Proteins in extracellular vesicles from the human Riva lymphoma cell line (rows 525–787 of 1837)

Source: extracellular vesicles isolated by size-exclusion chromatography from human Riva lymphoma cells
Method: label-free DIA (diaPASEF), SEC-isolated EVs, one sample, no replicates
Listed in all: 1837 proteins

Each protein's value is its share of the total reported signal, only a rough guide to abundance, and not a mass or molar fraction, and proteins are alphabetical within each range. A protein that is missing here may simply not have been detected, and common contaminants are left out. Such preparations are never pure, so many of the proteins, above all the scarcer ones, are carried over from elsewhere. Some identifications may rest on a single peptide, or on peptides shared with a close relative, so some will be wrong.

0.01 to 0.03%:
gene_name	name
AASDHPPT	L-aminoadipate-semialdehyde dehydrogenase-phosphopantetheinyl transferase
ABCC1	Multidrug resistance-associated protein 1
ABCF1	ATP-binding cassette sub-family F member 1
ACTL6A	Actin-like protein 6A
ADA	Adenosine deaminase
ADGRE5	Adhesion G protein-coupled receptor E5
AGFG1	Arf-GAP domain and FG repeat-containing protein 1
AGRN	Agrin
AK2	Adenylate kinase 2, mitochondrial
ALCAM	CD166 antigen
ALDOA	Fructose-bisphosphate aldolase A
ALPL	Alkaline phosphatase, tissue-nonspecific isozyme
ANGPTL3	Angiopoietin-related protein 3
ANGPTL6	Angiopoietin-related protein 6
ANXA1	Annexin A1
ANXA5	Annexin A5
AP2A1	AP-2 complex subunit alpha-1
AP2B1	AP-2 complex subunit beta
AP2M1	AP-2 complex subunit mu
APBB1IP	Amyloid beta A4 precursor protein-binding family B member 1-interacting protein
APOE	Apolipoprotein E
APP	Amyloid-beta precursor protein
ARF5	ADP-ribosylation factor 5
ARHGAP1	Rho GTPase-activating protein 1
ARHGAP9	Rho GTPase-activating protein 9
ARHGDIA	Rho GDP-dissociation inhibitor 1
ARHGEF1	Rho guanine nucleotide exchange factor 1
ARL1	ADP-ribosylation factor-like protein 1
ARL3	ADP-ribosylation factor-like protein 3
ARRDC1	Arrestin domain-containing protein 1
ATP6V1D	V-type proton ATPase subunit D
ATP6V1E1	V-type proton ATPase subunit E 1
BLK	Tyrosine-protein kinase Blk
BLVRA	Biliverdin reductase A
C16orf54	Transmembrane protein C16orf54
C2	Complement C2
CAB39	Calcium-binding protein 39
CANX	Calnexin
CAPNS1	Calpain small subunit 1
CARHSP1	Calcium-regulated heat-stable protein 1
CARM1	Histone-arginine methyltransferase CARM1
CD22	B-cell receptor CD22
CD69	Early activation antigen CD69
CD72	B-cell differentiation antigen CD72
CD74	HLA class II histocompatibility antigen gamma chain
CD8A	T-cell surface glycoprotein CD8 alpha chain
CDK1	Cyclin-dependent kinase 1
CDK5	Cyclin-dependent kinase 5
CHMP4B	Charged multivesicular body protein 4b
CKB	Creatine kinase B-type
CLSTN1	Calsyntenin-1
CLTA	Clathrin light chain A
CNNM3	Metal transporter CNNM3
COL2A1	Collagen alpha-1(II) chain
COL6A2	Collagen alpha-2(VI) chain
COPE	Coatomer subunit epsilon
COPS2	COP9 signalosome complex subunit 2
COPS5	COP9 signalosome complex subunit 5
CORO1C	Coronin-1C
CS	Citrate synthase, mitochondrial
CSNK1A1	Casein kinase I isoform alpha
CST1	Cystatin-SN
CTPS1	CTP synthase 1
CYB5R2	NADH-cytochrome b5 reductase 2
DBN1	Drebrin
DCTN2	Dynactin subunit 2
DDT	D-dopachrome decarboxylase
DHX9	ATP-dependent RNA helicase A
DMD	Dystrophin
DNAJC7	DnaJ homolog subfamily C member 7
DNM1L	Dynamin-1-like protein
DOCK8	Dedicator of cytokinesis protein 8
EEF1B2	Elongation factor 1-beta
EFHD2	EF-hand domain-containing protein D2
EIF2S3	Eukaryotic translation initiation factor 2 subunit 3
EIF3H	Eukaryotic translation initiation factor 3 subunit H
ENO2	Gamma-enolase
ERAP1	Endoplasmic reticulum aminopeptidase 1
ERP44	Endoplasmic reticulum resident protein 44
FAH	Fumarylacetoacetase
FAM120A	Constitutive coactivator of PPAR-gamma-like protein 1
FAM98A	Protein FAM98A
FARSB	Phenylalanine--tRNA ligase beta subunit
FBLN2	Fibulin-2
FH	Fumarate hydratase, mitochondrial
FIBP	Acidic fibroblast growth factor intracellular-binding protein
FKBP15	FK506-binding protein 15
FLII	Protein flightless-1 homolog
FLNA	Filamin-A
FLNB	Filamin-B
FLOT1	Flotillin-1
GANAB	Neutral alpha-glucosidase AB
GCN1	Stalled ribosome sensor GCN1
GFUS	GDP-L-fucose synthase
GGH	Gamma-glutamyl hydrolase
GGPS1	Geranylgeranyl pyrophosphate synthase
GIT2	ARF GTPase-activating protein GIT2
GMPS	GMP synthase [glutamine-hydrolyzing]
GPS1	COP9 signalosome complex subunit 1
GSDMA	Gasdermin-A
GSTZ1	Maleylacetoacetate isomerase
H2AC4/H2AC25/H2AC6	Histone H2A type 1-B/E
H2AZ1/H2AZ2	Histone H2A.Z
HDGF	Hepatoma-derived growth factor
HINT1	Adenosine 5'-monophosphoramidase HINT1
HNRNPA1L3/HNRNPA1	Heterogeneous nuclear ribonucleoprotein A1-like 3
HNRNPUL1	Heterogeneous nuclear ribonucleoprotein U-like protein 1
HPRT1	Hypoxanthine-guanine phosphoribosyltransferase
HSPA1A/HSPA1B	Heat shock 70 kDa protein 1A
HYOU1	Hypoxia up-regulated protein 1
IDE	Insulin-degrading enzyme
IGF2BP3	Insulin-like growth factor 2 mRNA-binding protein 3
IL36G	Interleukin-36 gamma
IL6ST	Interleukin-6 receptor subunit beta
INPP5D	Phosphatidylinositol 3,4,5-trisphosphate 5-phosphatase 1
ITGA2	Integrin alpha-2
KLC2	Kinesin light chain 2
LAMTOR1	Ragulator complex protein LAMTOR1
LARS1	Leucine--tRNA ligase, cytoplasmic
LGALS3BP	Galectin-3-binding protein
LIN7C	Protein lin-7 homolog C
LMAN2	Vesicular integral-membrane protein VIP36
LPAR2	Lysophosphatidic acid receptor 2
LPL	Lipoprotein lipase
LSM2	U6 snRNA-associated Sm-like protein LSm2
LSM8	U6 snRNA-associated Sm-like protein LSm8
LY75	Lymphocyte antigen 75
MAGOH	Protein mago nashi homolog
MAMDC2	MAM domain-containing protein 2
MARS1	Methionine--tRNA ligase, cytoplasmic
MCM4	DNA replication licensing factor MCM4
MCM5	DNA replication licensing factor MCM5
MCM6	DNA replication licensing factor MCM6
MCM7	DNA replication licensing factor MCM7
MIF	Macrophage migration inhibitory factor
MINK1	Misshapen-like kinase 1
MITD1	MIT domain-containing protein 1
MOB1B/MOB1A	MOB kinase activator 1B
MPI	Mannose-6-phosphate isomerase
MS4A1	B-lymphocyte antigen CD20
MVP	Major vault protein
MYCBP	c-Myc-binding protein
MYO1G	Unconventional myosin-Ig
NAE1	NEDD8-activating enzyme E1 regulatory subunit
NAPA	Alpha-soluble NSF attachment protein
NCKAP1L	Nck-associated protein 1-like
NCS1	Neuronal calcium sensor 1
NID1	Nidogen-1
NIT1	Deaminated glutathione amidase
NONO	Non-POU domain-containing octamer-binding protein
NOTCH1	Neurogenic locus notch homolog protein 1
NPC1	NPC intracellular cholesterol transporter 1
NPEPPS	Puromycin-sensitive aminopeptidase
NPTN	Neuroplastin
NUP93	Nuclear pore complex protein Nup93
OLA1	Obg-like ATPase 1
PAFAH1B3	Platelet-activating factor acetylhydrolase IB subunit alpha1
PCDH9	Protocadherin-9
PCYOX1L	Prenylcysteine oxidase 1-like
PCYT2	Ethanolamine-phosphate cytidylyltransferase
PDCD10	Programmed cell death protein 10
PDIA3	Protein disulfide-isomerase A3
PDIA6	Protein disulfide-isomerase A6
PFDN1	Prefoldin subunit 1
PHB1	Prohibitin 1
PI4KA	Phosphatidylinositol 4-kinase alpha
PKP1	Plakophilin-1
PLA2G7	Platelet-activating factor acetylhydrolase
PLCG1	1-phosphatidylinositol 4,5-bisphosphate phosphodiesterase gamma-1
PLEK	Pleckstrin
PLEKHA2	Pleckstrin homology domain-containing family A member 2
PLXNA1	Plexin-A1
POF1B	Protein POF1B
PPIA	Peptidyl-prolyl cis-trans isomerase A
PPP1R14B	Protein phosphatase 1 regulatory subunit 14B
PPP1R2	Protein phosphatase inhibitor 2
PPP2R1A	Serine/threonine-protein phosphatase 2A 65 kDa regulatory subunit A alpha isoform
PPP2R5C	Serine/threonine-protein phosphatase 2A 56 kDa regulatory subunit gamma isoform
PPP3CB/PPP3CA	Serine/threonine-protein phosphatase 2B catalytic subunit beta isoform
PPP5C	Serine/threonine-protein phosphatase 5
PRDX4	Peroxiredoxin-4
PRKACA	cAMP-dependent protein kinase catalytic subunit alpha
PRPSAP2	Phosphoribosyl pyrophosphate synthase-associated protein 2
PSAPL1	Proactivator polypeptide-like 1
PSMB4	Proteasome subunit beta type-4
PSMC2	26S proteasome regulatory subunit 7
PSMD13	26S proteasome non-ATPase regulatory subunit 13
PSMD3	26S proteasome non-ATPase regulatory subunit 3
PTPRS	Receptor-type tyrosine-protein phosphatase S
PTRHD1	Putative peptidyl-tRNA hydrolase PTRHD1
PWP1	Periodic tryptophan protein 1 homolog
PXDN	Peroxidasin homolog
PYGB	Glycogen phosphorylase, brain form
PYGL	Glycogen phosphorylase, liver form
RAB27A	Ras-related protein Rab-27A
RAB5A	Ras-related protein Rab-5A
RAB6B	Ras-related protein Rab-6B
RABGGTB	Geranylgeranyl transferase type-2 subunit beta
RAD23B	UV excision repair protein RAD23 homolog B
RAP2A	Ras-related protein Rap-2a
RAP2C	Ras-related protein Rap-2c
RARS1	Arginine--tRNA ligase, cytoplasmic
RCC2	Protein RCC2
RDX	Radixin
RELCH	RAB11-binding protein RELCH
RFTN1	Raftlin
RNF123	E3 ubiquitin-protein ligase RNF123
RPL18A	Large ribosomal subunit protein eL20
RPL3	Large ribosomal subunit protein uL3
RPS12	Small ribosomal subunit protein eS12
RPS18	Small ribosomal subunit protein uS13
RPS3A	Small ribosomal subunit protein eS1
RPS6	Small ribosomal subunit protein eS6
RRM1	Ribonucleoside-diphosphate reductase large subunit
SEC22B	Vesicle-trafficking protein SEC22b
SEPTIN2	Septin-2
SERPINB6	Serpin B6
SF3A3	Splicing factor 3A subunit 3
SF3B1	Splicing factor 3B subunit 1
SH3BP1	SH3 domain-binding protein 1
SHCBP1	SHC SH2 domain-binding protein 1
SIT1	Signaling threshold-regulating transmembrane adapter 1
SLC38A2	Sodium-coupled neutral amino acid symporter 2
SMC2	Structural maintenance of chromosomes protein 2
SMPD1	Sphingomyelin phosphodiesterase
SNTB2	Beta-2-syntrophin
SNX1	Sorting nexin-1
SNX27	Sorting nexin-27
SORL1	Sortilin-related receptor
SPARC	SPARC
SPTBN1	Spectrin beta chain, non-erythrocytic 1
SRPRA	Signal recognition particle receptor subunit alpha
SUPT16H	FACT complex subunit SPT16
TARS1	Threonine--tRNA ligase 1, cytoplasmic
TBC1D1	TBC1 domain family member 1
TBL1XR1	F-box-like/WD repeat-containing protein TBL1XR1
THG1L	Probable tRNA(His) guanylyltransferase
THOP1	Thimet oligopeptidase
TKT	Transketolase
TM9SF2	Transmembrane 9 superfamily member 2
TM9SF3	Transmembrane 9 superfamily member 3
TMC8	Transmembrane channel-like protein 8
TMED9	Transmembrane emp24 domain-containing protein 9
TNFRSF10A	Tumor necrosis factor receptor superfamily member 10A
TOLLIP	Toll-interacting protein
TOM1	Target of Myb1 membrane trafficking protein
TOP2A	DNA topoisomerase 2-alpha
TPR	Nucleoprotein TPR
TRA2A	Transformer-2 protein homolog alpha
TRAPPC6A	Trafficking protein particle complex subunit 6A
TTYH3	Protein tweety homolog 3
TUBB3	Tubulin beta-3 chain
TWF2	Twinfilin-2
TXNDC5	Thioredoxin domain-containing protein 5
UPF1	Regulator of nonsense transcripts 1
USP17L7	Inactive ubiquitin carboxyl-terminal hydrolase 17-like protein 7
VDAC1	Non-selective voltage-gated ion channel VDAC1
WASF2	Actin-binding protein WASF2
WDR26	WD repeat-containing protein 26
YWHAB	14-3-3 protein beta/alpha
YWHAH	14-3-3 protein eta
ZBTB8OS	Protein archease
ZC3HAV1	Zinc finger CCCH-type antiviral protein 1